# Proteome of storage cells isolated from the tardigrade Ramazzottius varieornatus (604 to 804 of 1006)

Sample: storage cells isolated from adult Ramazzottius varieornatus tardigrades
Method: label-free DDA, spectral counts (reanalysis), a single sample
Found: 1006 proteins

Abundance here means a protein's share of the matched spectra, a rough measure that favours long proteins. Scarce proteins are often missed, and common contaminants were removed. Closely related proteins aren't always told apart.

RvY_07170-1 (Nucleolar protein 58): 0.049%; RvY_09202 (RNA helicase): 0.049%; RvY_04967-1 (VHS domain-containing protein): 0.049%; RvY_06844-1 (Proteasome subunit alpha type): 0.049%; RvY_14274-1 (26S proteasome regulatory subunit 6B): 0.049%; RvY_17432-1 (Isocitrate dehydrogenase): 0.049%; RvY_01269-1 (carbonyl reductase (NADPH)): 0.049%; RvY_11362-1 (Polyprenyldihydroxybenzoate methyltransferase): 0.049%; RvY_01466-1 (ATP-dependent DNA helicase): 0.049%; RvY_16010-1 (Serine hydroxymethyltransferase): 0.049%; RvY_00692-1 (40S ribosomal protein S15a): 0.049%; RvY_00840-1 (Chitin-binding type-2 domain-containing protein): 0.049%; RvY_00646-1 (Eukaryotic translation initiation factor 3 subunit F): 0.049%; RvY_01302 (Peptide-N-glycosidase F N-terminal domain-containing protein): 0.049%; RvY_01331-1 (Protein phosphatase PP2A regulatory subunit A): 0.049%; RvY_06732-1 (AB hydrolase-1 domain-containing protein): 0.049%; RvY_14715-1 (AAA+ ATPase domain-containing protein): 0.049%; RvY_07154-1 (tRNA-binding domain-containing protein): 0.049%; RvY_10794-1 (Thioredoxin): 0.049%.
RvY_09400-1 (AP-2 complex subunit alpha): 0.049%; RvY_07161 (alanine transaminase): 0.049%; RvY_09835-1 (Uncharacterized protein): 0.049%; RvY_09439-1 (Large ribosomal subunit protein uL13): 0.049%; RvY_08754 (Aminotransferase class I/classII large domain-containing protein): 0.049%; RvY_10397-1 (Cytosol aminopeptidase domain-containing protein): 0.049%; RvY_10814-1 (Fe2OG dioxygenase domain-containing protein): 0.049%; RvY_09030-1 (Thioredoxin domain-containing protein): 0.049%; RvY_11383-1 (Coatomer subunit delta): 0.049%; RvY_10972-1 (Inorganic pyrophosphatase): 0.049%; RvY_09442-1 (Adenosine kinase): 0.049%; RvY_04301-1 (dolichyl-diphosphooligosaccharide--protein glycotransferase): 0.049%; RvY_12659-1 (Uncharacterized protein): 0.049%; RvY_12595-1 (Uncharacterized protein): 0.049%; RvY_07713-1 (5-oxoprolinase): 0.049%; RvY_12906 (Uncharacterized protein): 0.049%; RvY_06068 (Torsin-1A-interacting protein 1/2 AAA+ activator domain-containing protein): 0.049%; RvY_06660-1 (procollagen-proline 4-dioxygenase): 0.049%; RvY_08352-1 (Eukaryotic translation initiation factor 5B): 0.049%.
RvY_07222-1 (Uncharacterized protein): 0.049%; RvY_07295-1 (long-chain-fatty-acid--CoA ligase): 0.049%; RvY_08287 (glutathione transferase): 0.049%; RvY_08275-1 (Maestro heat-like repeat-containing protein family member 1): 0.049%; RvY_06711-1 (Phosphatidylinositol transfer protein N-terminal domain-containing protein): 0.049%; RvY_07637-1 (Probable enoyl-CoA hydratase, mitochondrial): 0.049%; RvY_15653-1 (PCI domain-containing protein): 0.039%; RvY_15699-1 (Proteasome subunit alpha type): 0.039%; RvY_15938-1 (fumarate hydratase): 0.039%; RvY_14010-1 (Dolichyl-diphosphooligosaccharide--protein glycosyltransferase subunit STT3A): 0.039%; RvY_15973-1 (LTD domain-containing protein): 0.039%; RvY_13994-1 (Large ribosomal subunit protein uL22): 0.039%; RvY_15428-1 (OCIA domain-containing protein): 0.039%; RvY_16586-1 (PDZ GRASP-type domain-containing protein): 0.039%; RvY_16740-1 (Pyrroloquinoline quinone-dependent pyranose dehydrogenase beta-propeller domain-containing protein): 0.039%; RvY_14963-1 (Uncharacterized protein): 0.039%; RvY_15390-1 (PB1 domain-containing protein): 0.039%; RvY_14571-1 (Proteasome inhibitor PI31 subunit): 0.039%; RvY_15007-1 (FAS1 domain-containing protein): 0.039%.
RvY_17105-1 (FERM domain-containing protein): 0.039%; RvY_14371 (Coronin): 0.039%; RvY_10035-1 (Uncharacterized protein): 0.039%; RvY_08941-1 (Basement membrane-specific heparan sulfate proteoglycan core protein): 0.039%; RvY_12119 (LsmAD domain-containing protein): 0.039%; RvY_09932-1 (Skp1-related protein): 0.039%; RvY_10255-1 (RNA transcription, translation and transport factor protein): 0.039%; RvY_09928-1 (SH3 domain-containing protein): 0.039%; RvY_12762-1 (CUB domain-containing protein): 0.039%; RvY_12774-1 (Uncharacterized protein): 0.039%; RvY_10349-1 (Metalloendopeptidase): 0.039%; RvY_10443-1 (Carboxypeptidase): 0.039%; RvY_12649-1 (Chitin-binding type-2 domain-containing protein): 0.039%; RvY_14073 (Fe2OG dioxygenase domain-containing protein): 0.039%; RvY_13416 (Nudix hydrolase domain-containing protein): 0.039%; RvY_14834-1 (Peroxiredoxin-5): 0.039%; RvY_14841 (Uncharacterized protein): 0.039%; RvY_16579-2 (Glycine zipper domain-containing protein): 0.039%; RvY_17315-1 (Dynactin subunit 2): 0.039%.
RvY_17873-1 (EGF-like domain-containing protein): 0.039%; RvY_08862-1 (GDP-L-fucose synthase): 0.039%; RvY_18538-1 (OBG-type G domain-containing protein): 0.039%; RvY_10479-1 (Uncharacterized protein): 0.039%; RvY_15739-1 (EGF-like domain-containing protein): 0.039%; RvY_16941-1 (Eukaryotic translation initiation factor 3 subunit I): 0.039%; RvY_15419-1 (Ubiquitin-like protein NEDD8): 0.039%; RvY_12921-1 (Ubiquitin carboxyl-terminal hydrolase): 0.039%; RvY_13315-1 (Uncharacterized protein): 0.039%; RvY_12010-1 (Complement component 1 Q subcomponent-binding protein, mitochondrial): 0.039%; RvY_16351 (Globin domain-containing protein): 0.039%; RvY_11715-1 (Uncharacterized protein): 0.039%; RvY_12121-1 (Dipeptidyl peptidase 2): 0.039%; RvY_12633 (ZP domain-containing protein): 0.039%; RvY_10595-1 (CUB domain-containing protein): 0.039%; RvY_07802 (Glutathione peroxidase): 0.039%; RvY_03327-1 (EIF-4F 25 kDa subunit): 0.039%; RvY_18158-1 (Skeletor): 0.039%; RvY_04050-1 (Peptidase M13 N-terminal domain-containing protein): 0.039%.
RvY_01564-1 (Casein kinase substrate phosphoprotein PP28 domain-containing protein): 0.039%; RvY_02596-1 (LEA10): 0.039%; RvY_02313-1 (Uncharacterized protein): 0.039%; RvY_00737-1 (Transferrin receptor-like dimerisation domain-containing protein): 0.039%; RvY_09966-1 (Tubulin beta chain): 0.039%; RvY_18465-1 (ATP synthase F1 subunit epsilon): 0.039%; RvY_18101-1 (Cytochrome P450): 0.039%; RvY_19326-1 (small monomeric GTPase): 0.039%; RvY_18967-1 (Translocon-associated protein subunit alpha): 0.039%; RvY_17083-1 (Phospholipase A-2-activating protein): 0.039%; RvY_18605-1 (40S ribosomal protein S7): 0.039%; RvY_18533-1 (Peptidase C1A papain C-terminal domain-containing protein): 0.039%; RvY_17174-1 (60S ribosomal protein L11): 0.039%; RvY_09823-1 (Proteasome subunit alpha type): 0.039%; RvY_17292-1 (Mitochondrial pyruvate carrier): 0.039%; RvY_08186-1 (Coatomer subunit epsilon): 0.039%; RvY_03861-1 (2-oxoisovalerate dehydrogenase subunit beta, mitochondrial): 0.039%; RvY_01599-1 (Uncharacterized protein): 0.039%; RvY_01407-4 (Serine/arginine-rich splicing factor 2): 0.039%.
RvY_00408-1 (Cytochrome b561 domain-containing protein): 0.039%; RvY_02028-1 (Carboxylesterase type B domain-containing protein): 0.039%; RvY_00495-1 (Uncharacterized protein): 0.039%; RvY_02671-1 (ATP-dependent (S)-NAD(P)H-hydrate dehydratase): 0.039%; RvY_00931-1 (glutathione transferase): 0.039%; RvY_03647-1 (Sulfotransferase domain-containing protein): 0.039%; RvY_03745-1 (Peptidase S1 domain-containing protein): 0.039%; RvY_01158-1 (Uncharacterized protein): 0.039%; RvY_02061-1 (ZP domain-containing protein): 0.039%; RvY_04273-1 (Profilin): 0.039%; RvY_02498-1 (Large ribosomal subunit protein eL33): 0.039%; RvY_03517-1 (Amino acid transporter): 0.039%; RvY_04754-1 (Uncharacterized protein): 0.039%; RvY_00782-1 (UDP-N-acetylglucosamine diphosphorylase): 0.039%; RvY_00611 (Uncharacterized protein): 0.039%; RvY_00572-1 (glutamine--fructose-6-phosphate transaminase (isomerizing)): 0.039%; RvY_12882-1 (Eukaryotic translation initiation factor 3 subunit H): 0.039%; RvY_08129-1 (FAM98A): 0.039%; RvY_14969-1 (Hydroxysteroid dehydrogenase-like protein 2): 0.039%.
RvY_04236-1 (Eukaryotic peptide chain release factor subunit 1): 0.039%; RvY_04854-1 (EHD1): 0.039%; RvY_08968-1 (protein-synthesizing GTPase): 0.039%; RvY_12320-1 (OBG-type G domain-containing protein): 0.039%; RvY_14200-1 (AP complex subunit beta): 0.039%; RvY_00459 (Uncharacterized protein): 0.039%; RvY_19242-1 (Signal recognition particle subunit SRP68): 0.039%; RvY_00186-1 (ADF-H domain-containing protein): 0.039%; RvY_14174-1 (Elongation factor Tu): 0.039%; RvY_02424-1 (SAHS7): 0.039%; RvY_05967-1 (Aldose 1-epimerase): 0.039%; RvY_00170-1 (Cystatin domain-containing protein): 0.039%; RvY_04787-1 (Enoyl reductase (ER) domain-containing protein): 0.039%; RvY_08659-1 (Carbonic anhydrase): 0.039%; RvY_03890-1 (GST C-terminal domain-containing protein): 0.039%; RvY_06530-1 (Medium-chain acyl-CoA ligase ACSF2, mitochondrial): 0.039%; RvY_07312-1 (MATH domain-containing protein): 0.039%; RvY_04746-1 (Protein-L-isoaspartate(D-aspartate) O-methyltransferase): 0.039%; RvY_06859-1 (Glycine cleavage system H protein): 0.039%.
RvY_06092-1 (GTP cyclohydrolase 1): 0.039%; RvY_07131-1 (Rab5): 0.039%; RvY_07950-1 (ATP-dependent RNA helicase): 0.039%; RvY_08095-1 (Signal peptidase complex subunit 2): 0.039%; RvY_06692-1 (Epoxide hydrolase): 0.039%; RvY_08491-1 (Glutamine-dependent NAD(+) synthetase): 0.039%; RvY_07679-1 (Xaa-Pro dipeptidase): 0.039%; RvY_07142-1 (Lysine--tRNA ligase): 0.039%; RvY_09597-1 (DnaJ homolog subfamily B member 13): 0.039%; RvY_09721 (V-type proton ATPase subunit a): 0.039%; RvY_09740-1 (inositol-phosphate phosphatase): 0.039%; RvY_09123-1 (cAMP-dependent protein kinase regulatory subunit): 0.039%; RvY_09864-1 (4a-hydroxytetrahydrobiopterin dehydratase): 0.039%; RvY_09278-1 (CSD domain-containing protein): 0.039%; RvY_04694-1 (Uncharacterized protein): 0.039%; RvY_10592-1 (Uncharacterized protein): 0.039%; RvY_07658-1 (AMP-dependent synthetase/ligase domain-containing protein): 0.039%; RvY_07179-1 (Ig-like domain-containing protein): 0.039%; RvY_07674-1 (SH3 domain-containing protein): 0.039%.
RvY_06975-1 (MPN domain-containing protein): 0.039%; RvY_05318-1 (Phosphate carrier protein, mitochondrial): 0.039%; RvY_04964-1 (Translocon Sec61/SecY plug domain-containing protein): 0.039%; RvY_04160-1 (Ornithine aminotransferase): 0.039%; RvY_05739-1 (Succinate-semialdehyde dehydrogenase): 0.039%; RvY_04965-1 (RuvB-like helicase): 0.039%; RvY_06657 (protein-serine/threonine phosphatase): 0.039%; RvY_05121-1 (Uncharacterized protein): 0.039%; RvY_04755-1 (6-phosphofructo-2-kinase domain-containing protein): 0.039%; RvY_04544-1 (Peptidase M12A domain-containing protein): 0.039%; RvY_13408-1 (Phosphoglucomutase-2): 0.03%; RvY_14228 (CSD domain-containing protein): 0.03%; RvY_12838-1 (26S proteasome non-ATPase regulatory subunit 14): 0.03%; RvY_12913-1 (Proteasome subunit beta): 0.03%; RvY_11379-1 (Protein transport protein SEC23): 0.03%; RvY_12507-1 (Gamma-glutamyltransferase): 0.03%; RvY_12717-1 (UMP-CMP kinase): 0.03%; RvY_12847-1 (DOMON domain-containing protein): 0.03%; RvY_13697-1 (Small nuclear ribonucleoprotein Sm D3): 0.03%.
RvY_13111-1 (dihydrofolate reductase): 0.03%; RvY_12565-1 (Nascent polypeptide-associated complex subunit alpha-like UBA domain-containing protein): 0.03%; RvY_14044-1 (Uncharacterized protein): 0.03%; RvY_14593-1 (Putative auto-transporter adhesin head GIN domain-containing protein): 0.03%; RvY_14109-1 (Uncharacterized protein): 0.03%; RvY_13576-1 (mannose-6-phosphate isomerase): 0.03%; RvY_10389-1 (Dehydrogenase/reductase SDR family member 1): 0.03%; RvY_14264-1 (ZP domain-containing protein): 0.03%; RvY_13219-1 (non-specific serine/threonine protein kinase): 0.03%; RvY_15436-1 (Uncharacterized protein): 0.03%; RvY_15522 (Pyrroline-5-carboxylate reductase): 0.03%.